## TG 18:1_40:6

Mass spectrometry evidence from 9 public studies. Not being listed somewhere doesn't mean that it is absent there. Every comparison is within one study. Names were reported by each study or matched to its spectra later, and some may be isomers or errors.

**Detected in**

blood plasma (Homo sapiens) | 2 studies
liver (Mus musculus) | 2 studies
blood serum (Homo sapiens) | 1 study
MCF-7 cells (Homo sapiens) | 1 study
A549 cells (Homo sapiens) | 1 study
bone marrow-derived macrophages (Mus musculus) | 1 study
liver tumor (Mus musculus) | 1 study

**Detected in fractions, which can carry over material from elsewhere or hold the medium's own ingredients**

SH-SY5Y cells, endolysosomes (Homo sapiens) | 1 study

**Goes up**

acetylated LDL preload vs untreated — bone marrow-derived macrophages from male C57BL/6J mice — 7.7x (n=4)
TLR3 ligand (48 h) vs untreated — bone marrow-derived macrophages from male C57BL/6J mice — 23x (n=4)
TLR4 ligand (48 h) vs untreated — bone marrow-derived macrophages from male C57BL/6J mice — 35x (n=4)
TLR2 ligand (48 h) vs no ligand, both preloaded with acetylated LDL — bone marrow-derived macrophages from male C57BL/6J mice — 1.8x (n=4); this study has 4 more such comparisons
TLR3 ligand (24 h) vs untreated — bone marrow-derived macrophages differentiated in culture from C57BL/6J mice — 9.6x (n=4)
TLR4 ligand (24 h) vs untreated — bone marrow-derived macrophages differentiated in culture from C57BL/6J mice — 4.8x (n=4)
TLR3 ligand (48 h) vs untreated — bone marrow-derived macrophages differentiated in culture from C57BL/6J mice — 24x (n=4)
TLR4 ligand (48 h) vs untreated — bone marrow-derived macrophages differentiated in culture from C57BL/6J mice — 9.2x (n=4)
TLR7 ligand (48 h) vs untreated — bone marrow-derived macrophages differentiated in culture from C57BL/6J mice — 2.1x (n=4)
TLR3 ligand (48 h) vs untreated — bone marrow-derived macrophages from C57BL/6J mice — 41x (n=4)
TLR4 ligand (48 h) vs untreated — bone marrow-derived macrophages from C57BL/6J mice — 9.9x (n=4)
TLR7 ligand (48 h) vs untreated — bone marrow-derived macrophages from C57BL/6J mice — 5.5x (n=4)
TLR9 ligand (48 h) vs untreated — bone marrow-derived macrophages from C57BL/6J mice — 2.4x (n=4)
TLR4 ligand (48 h) vs untreated, in MyD88 knockout — bone marrow-derived macrophages from C57BL/6J mice — 1.6x (n=4)
interferon-gamma vs untreated — bone marrow-derived macrophages from C57BL/6J mice, wild-type — 2.7x (n=4)
TLR3 ligand vs untreated — bone marrow-derived macrophages from C57BL/6J mice, wild-type — 16x (n=4)
TLR4 ligand vs untreated — bone marrow-derived macrophages from C57BL/6J mice, wild-type — 3.4x (n=4)
TLR4 ligand plus interferon-gamma vs untreated — bone marrow-derived macrophages from C57BL/6J mice, wild-type — 11x (n=4); this study has 3 more such comparisons
high fat diet vs control diet, both PBS injected — liver of adult male C57BL/6N mice — 8.4x (n=4)
chronic 10% CCl4 vs olive oil control — liver of adult male mice — 2.1x (n=6)
giredestrant (7 days) vs DMSO — human MCF-7 breast cancer cells — 1.9x (n=4)

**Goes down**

TLR2 ligand (48 h) vs untreated — bone marrow-derived macrophages from male C57BL/6J mice — 1.9x (n=4)